## Skin mucus proteome of common carp (Cyprinus carpio) one day after exposure to Ichthyophthirius multifiliis (rows 1–286 of 858)

Juvenile common carp were kept with giant gourami naturally infected by Ichthyophthirius multifiliis. This ciliate causes white spot disease by burrowing into the skin and gill epithelium of freshwater fish. One day after exposure began, skin mucus was scraped from the fish and its proteins were identified by shotgun LC-MS/MS.

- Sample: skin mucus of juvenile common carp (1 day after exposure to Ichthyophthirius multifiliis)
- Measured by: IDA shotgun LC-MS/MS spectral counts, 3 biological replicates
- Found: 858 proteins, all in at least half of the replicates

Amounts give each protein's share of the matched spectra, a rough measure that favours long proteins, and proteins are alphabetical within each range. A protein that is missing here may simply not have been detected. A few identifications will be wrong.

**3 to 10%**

| Gene or accession | Name |
| --- | --- |
| A0A8C1QWH9 | Keratin 8 |
| actb | Actin, cytoplasmic 1 |
| lgals4 | Uncharacterized protein lgals4 isoform X1 |
| LOC109084323 | Keratin, type I cytoskeletal 47 kDa-like |
| LOC109106327 | Keratin, type I cytoskeletal 13-like |

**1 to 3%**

| Id | Name |
| --- | --- |
| A0A8C1TC95 | Keratin 5 |
| LOC109047310 | IF rod domain-containing protein |
| LOC109067524 | Elongation factor 1-alpha |
| LOC109097342 | Heat shock cognate 71 kDa protein |
| LOC109101654 | Tubulin beta chain |
| si:ch211-113a14.6 | Uncharacterized protein si:ch211-113a14.6 isoform X2 |

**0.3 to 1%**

| Gene or accession | Protein name |
| --- | --- |
| A0A8C1TU10 | Myosin-9 |
| A0A8C1XWB5 | Serotransferrin |
| A0A8C2AL40 | Lymphocyte cytosolic protein 1 (L-plastin) |
| A0A8C2EEU6 | Histone H2A |
| A0A8C2JCV7 | Macrophage-capping protein |
| apoa2 | Uncharacterized LOC109058446 |
| ApoAI | Apolipoprotein A-I |
| cap1 | Adenylyl cyclase-associated protein |
| dspa | Desmoplakin a |
| LOC109045953 | ATP synthase subunit alpha |
| LOC109046179 | Transitional endoplasmic reticulum ATPase |
| LOC109050698 | Protein disulfide-isomerase |
| LOC109051528 | Keratin 15 |
| LOC109052330 | Tubulin alpha chain |
| LOC109053863 | calpain-9-like |
| LOC109057723 | Metalloendopeptidase |
| LOC109059294 | Intermediate filament protein ON3-like |
| LOC109067515 | Epithelial cell adhesion molecule-like |
| LOC109069177 | Intermediate filament protein ON3-like |
| LOC109070342 | ATP synthase subunit beta |
| LOC109071380 | L-lactate dehydrogenase |
| LOC109077176 | neuroblast differentiation-associated protein AHNAK-like |
| LOC109080967 | Endoplasmic reticulum chaperone BIP |
| LOC109084359 | Keratin, type I cytoskeletal 47 kDa-like |
| LOC109084454 | Filamin-A-like |
| LOC109087738 | glyceraldehyde-3-phosphate dehydrogenase (phosphorylating) |
| LOC109097335 | Heat shock cognate 71 kDa protein |
| LOC109097339 | Histone H2B |
| LOC109104020 | Alpha-actinin-4 |
| LOC109105659 | Elongation factor 2 |
| LOC109110404 | Heat shock protein 90, alpha (cytosolic), class A member 1, tandem duplicate 2 |
| LOC109111416 | 14-3-3 protein beta/alpha-A-like |
| LOC109112079 | Keratin 91 |
| LOC122135082 | Transketolase |
| LOC122140625 | epiplakin-like |
| LOC122142507 | Histone H2A-like |
| pfn1 | Profilin |
| ppiab | peptidylprolyl isomerase |
| scinlb | Macrophage-capping protein |
| tfa | Serotransferrin |
| tgm5l | protein-glutamine gamma-glutamyltransferase |

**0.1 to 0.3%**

| Id | Protein name |
| --- | --- |
| A0A8C1JMT8 | calpain-2 |
| A0A8C1JW93 | Ribosomal protein L4 |
| A0A8C1MP35 | Myxovirus (influenza virus) resistance D |
| A0A8C1PU35 | Calpastatin |
| A0A8C1QHL1 | Protein-arginine deiminase |
| A0A8C1RAY1 | Plectin b |
| A0A8C1SV71 | Serpin domain-containing protein |
| A0A8C1TLK7 | Programmed cell death 6-interacting protein |
| A0A8C1UR06 | F-actin-capping protein subunit beta |
| A0A8C1VDR5 | Annexin |
| A0A8C1WKK2 | Uncharacterized protein |
| A0A8C1YY25 | Keratin 17 |
| A0A8C2AY53 | Ig-like domain-containing protein |
| A0A8C2B3U9 | Adenosylhomocysteinase |
| A0A8C2CP37 | Uncharacterized protein |
| A0A8C2DCP3 | creatine kinase |
| A0A8C2GA41 | Calpain-2 catalytic subunit |
| A0A8C2GGA6 | Desmoplakin b |
| A0A8C2GN92 | Complement component c3a, duplicate 6 |
| A0A8C2H773 | Peroxiredoxin-2 |
| A0A8C2II97 | Rab GDP dissociation inhibitor |
| A0A8C2K1E1 | Glycerol-3-phosphate dehydrogenase |
| A0A9R1SCS1 | Coronin |
| actr3 | Actin-related protein 3 |
| agr2 | Anterior gradient protein 2 homolog |
| anxa1a | Annexin |
| anxa5b | Annexin A5b |
| ARP | 60S acidic ribosomal protein P0 |
| capns1a | Calpain small subunit 1a |
| cct2 | T-complex protein 1 subunit beta |
| cct6a | Chaperonin containing TCP1, subunit 6A (zeta 1) |
| cfl1l | Cofilin-2-like |
| cltca | Clathrin heavy chain |
| coro1ca | Coronin |
| eno3 | Beta-enolase |
| hpxa | Hemopexin |
| hpxb | Hemopexin |
| LOC109047303 | Keratin, type I cytoskeletal 19-like |
| LOC109047590 | phosphopyruvate hydratase |
| LOC109047943 | Keratin, type I cytoskeletal 18 |
| LOC109049282 | Bifunctional purine biosynthesis protein ATIC |
| LOC109049748 | Periplakin-like |
| LOC109051502 | Junction plakoglobin-like isoform X1 |
| LOC109051632 | Glutamate dehydrogenase 1, mitochondrial |
| LOC109052669 | Actin, alpha cardiac muscle 1-like |
| LOC109054211 | Annexin |
| LOC109054782 | Macrophage-capping protein |
| LOC109057033 | 40S ribosomal protein SA |
| LOC109057142 | Major vault protein |
| LOC109057983 | RNA helicase |
| LOC109062379 | Myosin-9 |
| LOC109062666 | Annexin |
| LOC109063680 | Si:ch73-359m17.2 |
| LOC109066356 | Lamin-B2-like |
| LOC109066466 | Protein disulfide-isomerase |
| LOC109067076 | Macrophage-capping protein |
| LOC109070384 | ATP synthase subunit beta |
| LOC109071019 | 14-3-3 protein beta/alpha-A-like |
| LOC109071228 | Galactose-specific lectin nattectin-like |
| LOC109077331 | Keratin, type I cytoskeletal 18-like isoform X1 |
| LOC109081070 | Protein disulfide-isomerase |
| LOC109082092 | Nucleolin |
| LOC109083873 | Annexin |
| LOC109083951 | Serpin B6 |
| LOC109085763 | Antihemorrhagic factor cHLP-B-like isoform X1 |
| LOC109088001 | Serine/threonine-protein phosphatase 2A 65 kDa regulatory subunit A alpha isoform |
| LOC109090487 | glutathione transferase |
| LOC109090671 | 60S ribosomal protein L7a |
| LOC109090684 | Tubulin alpha chain |
| LOC109093826 | Histone H1 |
| LOC109094323 | 40S ribosomal protein S4 |
| LOC109094578 | Lamin-A-like |
| LOC109095101 | Tubulin alpha chain |
| LOC109097019 | Fructose-bisphosphate aldolase |
| LOC109100935 | creatine kinase |
| LOC109100973 | Non-selective voltage-gated ion channel VDAC2 |
| LOC109101405 | Envoplakin-like |
| LOC109102111 | ADP/ATP translocase |
| LOC109102149 | Cofilin 1 |
| LOC109102830 | RNA helicase |
| LOC109102979 | Lysine--tRNA ligase |
| LOC109104657 | Hemoglobin subunit alpha |
| LOC109104877 | Cell division control protein 42 homolog |
| LOC109105905 | Ictacalcin |
| LOC109107343 | 14-3-3 protein beta/alpha-A |
| LOC109107614 | 40S ribosomal protein S7 |
| LOC109109902 | Elongation factor 1-gamma-like |
| LOC109110574 | WD repeat-containing protein 1-like |
| LOC109110905 | E1 ubiquitin-activating enzyme |
| LOC109111053 | Tropomyosin 3 |
| LOC109111704 | B30.2/SPRY domain-containing protein |
| LOC109112540 | Alpha-1-antitrypsin homolog |
| LOC122133997 | Fructose-bisphosphate aldolase |
| LOC122134115 | Malate dehydrogenase |
| LOC122136657 | Uncharacterized protein LOC122136657 |
| LOC122138260 | Peptidyl-prolyl cis-trans isomerase |
| LOC122138502 | 60 kDa heat shock protein, mitochondrial |
| LOC122140051 | Serpin B6 |
| LOC122140454 | Epidermal differentiation-specific protein-like |
| LOC122142494 | N-acetylneuraminate-9-phosphate synthase |
| LOC122145261 | Ubiquitin-ribosomal protein eS31 fusion protein |
| LOC122145709 | Histone H2A-like |
| LOC122145723 | Histone H3 |
| LOC122145961 | peptidylprolyl isomerase |
| LOC122148519 | Galectin |
| p4hb | Protein disulfide-isomerase |
| pabpc1a | Polyadenylate-binding protein |
| pkma | Pyruvate kinase PKM |
| rpl12 | Large ribosomal subunit protein uL11 |
| rps3 | DNA-(apurinic or apyrimidinic site) lyase |
| RPS3A | Small ribosomal subunit protein eS1 |
| rps8a | 40S ribosomal protein S8 |
| ywhaqb | 14-3-3 protein theta |

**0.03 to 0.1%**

| Gene or accession | Protein name |
| --- | --- |
| A0A8C1GYR0 | T-complex protein 1 subunit theta |
| A0A8C1K1X2 | Keratin, type I cytoskeletal 18-like |
| A0A8C1KL31 | Karyopherin (importin) beta 1 |
| A0A8C1LLY0 | carbonyl reductase (NADPH) |
| A0A8C1ML63 | von Willebrand factor A domain containing 5A |
| A0A8C1MR12 | Actinoporin-like protein |
| A0A8C1NVY1 | Malate dehydrogenase |
| A0A8C1Q293 | Serpin B6 |
| A0A8C1QCH8 | Non-selective voltage-gated ion channel VDAC1 |
| A0A8C1QQ22 | Talin 1 |
| A0A8C1RUH7 | GTP-binding nuclear protein Ran |
| A0A8C1S4S8 | Profilin |
| A0A8C1SNQ1 | Calpain-2 catalytic subunit |
| A0A8C1U009 | Synaptotagmin binding, cytoplasmic RNA interacting protein, like |
| A0A8C1UAN5 | Fructose-bisphosphate aldolase |
| A0A8C1UL41 | Keratin 17 |
| A0A8C1V331 | Peptidyl-prolyl cis-trans isomerase |
| A0A8C1V5Q0 | Small ribosomal subunit protein uS11 |
| A0A8C1VCI5 | Glutathione S-transferase |
| A0A8C1ZEN7 | trypsin |
| A0A8C2AXC6 | ATP synthase subunit alpha |
| A0A8C2B9L9 | F-actin-capping protein subunit alpha |
| A0A8C2DR60 | PurE domain-containing protein |
| A0A8C2E6D2 | Keratin 15 |
| A0A8C2GIB9 | Zgc:63587 |
| A0A8C2IY51 | Hemoglobin subunit alpha |
| A0A8C2J2V0 | Aldehyde dehydrogenase 9 family member A1 |
| A0A8C2L2V8 | Ubiquitin-conjugating enzyme E2 N |
| actb1 | Actin, cytoplasmic 1 |
| ahnak | Neuroblast differentiation-associated protein AHNAK |
| atp6v1aa | H(+)-transporting two-sector ATPase |
| bhmt | Betaine--homocysteine S-methyltransferase 1 |
| cct4 | T-complex protein 1 subunit delta |
| cfl1 | Cofilin-2-like |
| ctnna1 | Catenin alpha-1 |
| Cyca-UA1*01 | MHC class I protein |
| EIF3A | Eukaryotic translation initiation factor 3 subunit A |
| gapdhs | Glyceraldehyde-3-phosphate dehydrogenase |
| krt4 | Keratin, type II cytoskeletal 4 |
| lgals3b | Galectin |
| LOC109044821 | Proteasome 20S subunit alpha 8 |
| LOC109045331 | Periplakin |
| LOC109045445 | Far upstream element-binding protein 1-like isoform X1 |
| LOC109045480 | Large ribosomal subunit protein eL24 |
| LOC109045824 | Elongation factor 2 |
| LOC109046106 | POF1B actin binding protein |
| LOC109049724 | Proteasome activator complex subunit 1 |
| LOC109051492 | Junction plakoglobin a |
| LOC109052754 | Large ribosomal subunit protein eL21 |
| LOC109053368 | Uncharacterized protein LOC109053368 |
| LOC109054118 | Small ribosomal subunit protein uS5 |
| LOC109054846 | Spectrin alpha, non-erythrocytic 1 |
| LOC109055610 | Serine/threonine-protein phosphatase |
| LOC109055614 | Eukaryotic translation initiation factor 3 subunit B |
| LOC109055720 | Tubulin beta chain |
| LOC109055786 | 14-3-3 protein beta/alpha-A-like |
| LOC109057051 | Copine-3 |
| LOC109060564 | Large ribosomal subunit protein uL18 |
| LOC109063884 | Endoplasmin |
| LOC109064700 | Ezrin-like |
| LOC109064818 | Large ribosomal subunit protein uL3 |
| LOC109065322 | T-complex protein 1 subunit alpha |
| LOC109066527 | 14-3-3 protein beta/alpha-A-like |
| LOC109066807 | Stress-70 protein, mitochondrial |
| LOC109067533 | Adenylyl cyclase-associated protein |
| LOC109067713 | IQ motif containing GTPase activating protein 1 |
| LOC109070192 | Fatty acid-binding protein, heart |
| LOC109070643 | T-complex protein 1 subunit epsilon |
| LOC109072807 | Histone H1 |
| LOC109073812 | Apolipoprotein A-I |
| LOC109077394 | Inositol polyphosphate 1-phosphatase |
| LOC109079016 | Caspase a-like |
| LOC109079907 | Plastin-3 |
| LOC109082928 | F-box only protein 50-like |
| LOC109083037 | Annexin |
| LOC109085805 | Annexin A2-like |
| LOC109086677 | Phosphoglycerate kinase |
| LOC109088155 | T-complex protein 1 subunit eta |
| LOC109088184 | Malate dehydrogenase |
| LOC109090952 | lysozyme |
| LOC109091481 | Actin-related protein 2/3 complex subunit 4 |
| LOC109094855 | Nucleolin |
| LOC109095067 | Deoxynucleoside triphosphate triphosphohydrolase SAMHD1-like |
| LOC109095102 | Tubulin alpha chain |
| LOC109096106 | High mobility group protein B2 |
| LOC109096687 | Protein S100 |
| LOC109096700 | Alpha-2-macroglobulin-like |
| LOC109096841 | Anterior gradient protein 3-like |
| LOC109100228 | Large ribosomal subunit protein eL30 |
| LOC109100417 | Alpha-actinin-1-like isoform X5 |
| LOC109102209 | Heterogeneous nuclear ribonucleoprotein A/B |
| LOC109102344 | Cystatin-B |
| LOC109103250 | 14-3-3 protein epsilon |
| LOC109104270 | C-factor-like |
| LOC109104501 | Triosephosphate isomerase |
| LOC109104522 | Small ribosomal subunit protein uS7 |
| LOC109105199 | T-complex protein 1 subunit gamma |
| LOC109105333 | Small ribosomal subunit protein uS4 |
| LOC109105335 | 26S proteasome regulatory subunit 6B |
| LOC109107281 | small monomeric GTPase |
| LOC109108764 | Coactosin-like protein |
| LOC109111823 | Large ribosomal subunit protein uL30 |
| LOC109112081 | Keratin, type 1, gene 19d |
| LOC122137462 | Annexin A3-like |
| LOC122138528 | Arp2/3 complex 34 kDa subunit |
| LOC122142340 | Peptidyl-prolyl cis-trans isomerase |
| LOC122145613 | Small ribosomal subunit protein uS15 |
| LOC122146145 | Large ribosomal subunit protein uL2 |
| nccrp1 | F-box only protein 50 |
| pcxa | Pyruvate carboxylase |
| psme2 | Proteasome activator complex subunit 2 |
| RAB7 | RAB7 |
| rpl23a | Large ribosomal subunit protein uL23 |
| rpl27 | Large ribosomal subunit protein eL27 |
| rps18 | Small ribosomal subunit protein uS13 |
| snd1 | Staphylococcal nuclease domain-containing protein |
| taldo1 | Transaldolase |
| uba1 | E1 ubiquitin-activating enzyme |
| vclb | Vinculin |
| zgc:114188 | Small ribosomal subunit protein eS17 |
| zgc:153867 | Myosin light polypeptide 6 |

Epidermal keratins and actin dominate, together with translation factors, chaperones and desmosomal proteins from shed epithelial cells. A metalloendopeptidase and the cross-linking enzyme protein-glutamine gamma-glutamyltransferase are among the more abundant proteins. Plasma proteins such as serotransferrin and apolipoprotein A-I are also present.